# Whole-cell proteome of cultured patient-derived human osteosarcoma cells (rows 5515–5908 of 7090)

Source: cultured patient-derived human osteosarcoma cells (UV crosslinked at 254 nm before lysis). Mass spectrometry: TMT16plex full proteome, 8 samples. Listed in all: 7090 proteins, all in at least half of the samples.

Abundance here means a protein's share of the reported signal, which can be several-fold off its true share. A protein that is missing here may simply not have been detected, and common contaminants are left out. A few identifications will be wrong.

- RBM45 — 18 ppm
- RNF220 — 18 ppm
- COQ6 — 18 ppm
- RPS27L — 18 ppm
- RBCK1 — 18 ppm
- METAP1D — 18 ppm
- ZWINT — 18 ppm
- SLC30A9 — 18 ppm
- UBE2W — 18 ppm
- ARAF — 18 ppm
- TCP11L1 — 18 ppm
- AGPAT3 — 18 ppm
- NUFIP1 — 18 ppm
- PARP12 — 18 ppm
- DSE — 18 ppm
- ASB6 — 18 ppm
- SLC27A1 — 18 ppm
- HPS5 — 18 ppm
- TAF12 — 18 ppm
- TMED1 — 18 ppm
- SHTN1 — 18 ppm
- AGPAT4 — 18 ppm
- ANKRD27 — 18 ppm
- RAD51AP1 — 18 ppm
- PEX11B — 17 ppm
- VEZF1 — 17 ppm
- CEP192 — 17 ppm
- ATP5SL — 17 ppm
- SAV1 — 17 ppm
- CMC2 — 17 ppm
- METTL9 — 17 ppm
- ALKBH3 — 17 ppm
- HMCN1 — 17 ppm
- DNAJB14 — 17 ppm
- USP33 — 17 ppm
- NBEAL1 — 17 ppm
- DOK1 — 17 ppm
- POU2F1 — 17 ppm
- LIAS — 17 ppm
- DYNC2I2 — 17 ppm
- INTS8 — 17 ppm
- C5orf22 — 17 ppm
- IGFBP4 — 17 ppm
- SCLT1 — 17 ppm
- KDM6A — 17 ppm
- CBX6 — 17 ppm
- UBE2F — 17 ppm
- WDTC1 — 17 ppm
- CASP2 — 17 ppm
- PHACTR2 — 17 ppm
- STXBP6 — 17 ppm
- DGCR8 — 17 ppm
- DCP2 — 17 ppm
- PLEKHB2 — 17 ppm, seen in 4 of 8
- GGA3 — 17 ppm
- HGFAC — 17 ppm
- FOXRED2 — 17 ppm
- AGRN — 17 ppm
- SERPINB9 — 17 ppm
- RAB29 — 17 ppm
- AEBP2 — 17 ppm
- MRAS — 17 ppm
- HSPBAP1 — 17 ppm
- NGRN — 17 ppm
- MSANTD2 — 17 ppm
- KIF3C — 17 ppm, seen in 4 of 8
- GPATCH8 — 17 ppm
- SLC6A6 — 17 ppm
- LSM8 — 17 ppm
- SOX9 — 17 ppm
- KRT19 — 17 ppm
- JPH1 — 17 ppm
- CRADD — 17 ppm
- STK17B — 17 ppm
- ACP6 — 17 ppm
- NAT1 — 17 ppm
- NAA80 — 17 ppm
- DROSHA — 17 ppm
- SLC25A10 — 17 ppm
- ATN1 — 17 ppm
- BNC2 — 17 ppm
- PRKAR2B — 17 ppm
- GAN — 17 ppm
- WRN — 17 ppm
- TPST2 — 17 ppm
- CCDC8 — 17 ppm
- CBLL1 — 17 ppm
- CBX2 — 17 ppm
- LUC7L — 17 ppm
- ZFHX4 — 17 ppm
- POLR1F — 17 ppm
- WDR81 — 17 ppm
- NXT2 — 17 ppm
- RASSF1 — 17 ppm
- CLK1 — 17 ppm
- BAK1 — 17 ppm
- RBP7 — 17 ppm
- DCUN1D4 — 17 ppm
- HJURP — 16 ppm
- RASSF3 — 16 ppm
- WDR45 — 16 ppm
- MRPL55 — 16 ppm
- ING1 — 16 ppm
- FRMD8 — 16 ppm
- KIF18A — 16 ppm
- STARD9 — 16 ppm
- RAD51 — 16 ppm
- HSPA12A — 16 ppm
- A0A024R341 (Ngg1 interacting factor 3 like 1 binding protein 1, isoform CRA_b) — 16 ppm, seen in 4 of 8
- TBC1D25 — 16 ppm
- DHDDS — 16 ppm
- COPZ1 — 16 ppm
- MAP3K6 — 16 ppm
- G3V4G9 (UDP-glucose--hexose-1-phosphate uridylyltransferase) — 16 ppm
- DOT1L — 16 ppm
- KLHDC2 — 16 ppm
- MARCHF5 — 16 ppm
- SEMA4B — 16 ppm
- TMUB2 — 16 ppm
- SLC35G1 — 16 ppm
- RUFY3 — 16 ppm
- ROR1 — 16 ppm
- SIDT2 — 16 ppm
- TSSC4 — 16 ppm
- NCOA4 — 16 ppm
- COMMD9 — 16 ppm
- SATB2 — 16 ppm
- CEP76 — 16 ppm
- TFCP2 — 16 ppm
- CAMK1 — 16 ppm
- MTA3 — 16 ppm
- PPP3CB — 16 ppm
- FBXO21 — 16 ppm
- CYGB — 16 ppm
- PSTPIP2 — 16 ppm
- SIRT5 — 16 ppm
- HMGN4 — 16 ppm
- PXMP2 — 16 ppm
- CNPY2 — 16 ppm, seen in 7 of 8
- SMAD5 — 16 ppm
- NSUN6 — 16 ppm
- TMEM38B — 16 ppm
- ZFP62 — 16 ppm
- SNAPC1 — 16 ppm
- NFU1 — 16 ppm
- CUEDC2 — 16 ppm
- MT-ND5 — 16 ppm
- ABCD1 — 16 ppm
- MGST1 — 16 ppm
- IFT140 — 16 ppm
- WDR73 — 16 ppm
- GINM1 — 16 ppm
- L3MBTL3 — 16 ppm
- METTL14 — 16 ppm
- RBKS — 16 ppm
- DLC1 — 16 ppm
- COL18A1 — 16 ppm
- SLC34A3 — 16 ppm
- BRAP — 16 ppm
- LARP6 — 16 ppm
- GALNT5 — 16 ppm
- XPR1 — 16 ppm
- HAUS8 — 16 ppm
- KIFAP3 — 16 ppm
- C2CD2 — 16 ppm
- PTDSS2 — 16 ppm
- C1orf174 — 16 ppm
- PIP5K1C — 16 ppm
- CHMP6 — 16 ppm
- GATAD1 — 16 ppm
- SLC25A44 — 16 ppm
- MAST4 — 16 ppm
- POLK — 16 ppm
- FIG4 — 16 ppm
- COL3A1 — 16 ppm, seen in 4 of 8
- BMP1 — 16 ppm
- ANKRD11 — 16 ppm
- STEAP1 — 16 ppm
- MCM8 — 16 ppm
- PHLDA1 — 16 ppm
- BAD — 16 ppm
- SLC25A29 — 16 ppm
- ARL10 — 16 ppm
- BIN3 — 16 ppm
- TSPAN15 — 16 ppm
- COQ3 — 16 ppm
- RNF216 — 16 ppm
- COMMD7 — 16 ppm
- SOCS6 — 15 ppm, seen in 4 of 8
- MAP2K5 — 15 ppm
- ATG2A — 15 ppm
- UBAC1 — 15 ppm
- UBA7 — 15 ppm
- ADISSP — 15 ppm, seen in 4 of 8
- GTF2H2C — 15 ppm, seen in 4 of 8
- FANCG — 15 ppm
- NUDT3 — 15 ppm
- GALNS — 15 ppm
- DCAF6 — 15 ppm
- NPR3 — 15 ppm
- PTPRJ — 15 ppm
- POP7 — 15 ppm
- H1-1 — 15 ppm
- TRIM41 — 15 ppm
- PFKFB3 — 15 ppm
- ZZZ3 — 15 ppm
- ZFPL1 — 15 ppm
- ETV6 — 15 ppm
- TRAPPC10 — 15 ppm
- PNPLA2 — 15 ppm
- TGFB2 — 15 ppm
- NAAA — 15 ppm
- PDZRN3 — 15 ppm
- OARD1 — 15 ppm
- RAET1G — 15 ppm, seen in 4 of 8
- UBQLN2 — 15 ppm
- SETMAR — 15 ppm
- BCAM — 15 ppm
- ZNF106 — 15 ppm
- TMOD2 — 15 ppm
- TP53 — 15 ppm
- MYPN — 15 ppm
- IRF3 — 15 ppm
- MINDY3 — 15 ppm
- KIAA0513 — 15 ppm
- SGPP1 — 15 ppm
- DIP2C — 15 ppm
- CGN — 15 ppm
- RBSN — 15 ppm
- UCK1 — 15 ppm
- TCF3 — 15 ppm
- LOXL1 — 15 ppm
- LIN37 — 15 ppm, seen in 4 of 8
- MTIF3 — 15 ppm
- TPRG1L — 15 ppm
- GPAT3 — 15 ppm
- SASS6 — 15 ppm
- SAPCD2 — 15 ppm
- USF2 — 15 ppm
- ZNHIT2 — 15 ppm
- LARP1B — 15 ppm
- PCMTD1 — 15 ppm
- ADGRA3 — 15 ppm
- NFYA — 15 ppm
- VPS13D — 15 ppm
- LRCH1 — 15 ppm
- DOCK6 — 15 ppm
- MYC — 15 ppm
- CLASRP — 15 ppm
- TMCO3 — 15 ppm
- ZNF217 — 15 ppm
- ARHGAP24 — 15 ppm
- SP7 — 15 ppm
- NCOA6 — 15 ppm
- DMXL2 — 15 ppm
- EXT2 — 15 ppm
- BET1L — 15 ppm
- CCND1 — 15 ppm
- RAP2C — 15 ppm
- FAM3A — 15 ppm
- TCTN3 — 15 ppm
- KLHL5 — 15 ppm
- TDP2 — 15 ppm
- VPS37B — 15 ppm
- SCNM1 — 15 ppm
- BBX — 15 ppm
- TMEM115 — 15 ppm
- MITD1 — 15 ppm
- WIPI1 — 15 ppm
- BAG4 — 15 ppm
- EPC2 — 15 ppm
- MAML1 — 15 ppm
- LAMTOR1 — 15 ppm
- DENND6A — 14 ppm
- LPGAT1 — 14 ppm
- CCNL1 — 14 ppm
- TWNK — 14 ppm
- SIPA1 — 14 ppm
- CCNY — 14 ppm
- ATF6B — 14 ppm
- PMM1 — 14 ppm
- AJUBA — 14 ppm
- PAXX — 14 ppm
- TPRN — 14 ppm
- ICMT — 14 ppm
- TERF1 — 14 ppm
- CCDC77 — 14 ppm
- CDAN1 — 14 ppm
- GPBP1L1 — 14 ppm
- KIF18B — 14 ppm
- FAS — 14 ppm
- ELF1 — 14 ppm
- SLC31A1 — 14 ppm
- ITGA10 — 14 ppm
- MED26 — 14 ppm, seen in 4 of 8
- APOBEC3C — 14 ppm
- SLC25A30 — 14 ppm
- NCOA7 — 14 ppm
- TMEM160 — 14 ppm
- FYN — 14 ppm
- PTRH1 — 14 ppm
- C1orf131 — 14 ppm, seen in 4 of 8
- FBXO5 — 14 ppm
- NPR2 — 14 ppm
- IMPACT — 14 ppm
- CENPS — 14 ppm
- FUCA1 — 14 ppm
- GNB1 — 14 ppm
- TECPR2 — 14 ppm
- PRR12 — 14 ppm
- SOX5 — 14 ppm
- CNOT4 — 14 ppm
- NSMCE1 — 14 ppm
- ARHGEF11 — 14 ppm
- TMEM205 — 14 ppm
- ANGPT1 — 14 ppm
- PDCD2L — 14 ppm
- WEE1 — 14 ppm
- GNG2 — 14 ppm
- AMOTL1 — 14 ppm
- CPA4 — 14 ppm
- SHROOM1 — 14 ppm
- NKIRAS1 — 14 ppm
- POLR2L — 14 ppm
- MAP4K2 — 14 ppm
- TMEM59 — 14 ppm
- CLTA — 14 ppm
- SPINDOC — 14 ppm
- PANK2 — 14 ppm
- TSSC1 — 14 ppm
- OTUD5 — 14 ppm
- TSEN2 — 14 ppm
- MTFR1 — 14 ppm
- BRMS1L — 14 ppm
- ALAD — 14 ppm
- E9PLN8 (Vitamin K epoxide reductase domain-containing protein) — 14 ppm, seen in 4 of 8
- MAML2 — 14 ppm
- TUBGCP6 — 14 ppm
- ZFC3H1 — 14 ppm
- LIMD2 — 14 ppm
- RECQL4 — 14 ppm
- TBX2 — 14 ppm
- ZFTRAF1 — 14 ppm
- CDC34 — 14 ppm
- ZNF292 — 14 ppm
- KLHL13 — 14 ppm
- CDR2L — 14 ppm
- SMIM12 — 14 ppm
- POLR3G — 14 ppm
- MTERF4 — 14 ppm
- WNK2 — 14 ppm
- TRMT13 — 14 ppm
- GCAT — 14 ppm
- SEMA4C — 14 ppm
- EIF2AK1 — 14 ppm, seen in 4 of 8
- ALKBH2 — 14 ppm
- DTL — 14 ppm
- GRAMD2B — 14 ppm
- NHEJ1 — 14 ppm
- CARD19 — 14 ppm
- PPP2R2D — 14 ppm
- USP40 — 14 ppm
- LPIN1 — 14 ppm
- FRA10AC1 — 14 ppm
- FAM8A1 — 14 ppm
- MRPL32 — 13 ppm
- SLC39A11 — 13 ppm
- FEM1B — 13 ppm
- ITPR1 — 13 ppm
- TTC14 — 13 ppm
- TLE1 — 13 ppm
- FGFR1 — 13 ppm
- CCNDBP1 — 13 ppm
- SYT11 — 13 ppm
- TNIK — 13 ppm
- FGD1 — 13 ppm
- PDGFRA — 13 ppm
- INPP1 — 13 ppm
- PBX2 — 13 ppm
- DENND4B — 13 ppm
- YIF1B — 13 ppm
- MED22 — 13 ppm, seen in 4 of 8
- TXN2 — 13 ppm
- SNRNP27 — 13 ppm
- SUPT20H — 13 ppm, seen in 4 of 8
- GNPTAB — 13 ppm
- MT-CO3 — 13 ppm
- ZBTB1 — 13 ppm
- SRPX — 13 ppm
- SESN2 — 13 ppm
- TYMP — 13 ppm
- JPH2 — 13 ppm, seen in 7 of 8
- LTBP2 — 13 ppm
- CFAP97 — 13 ppm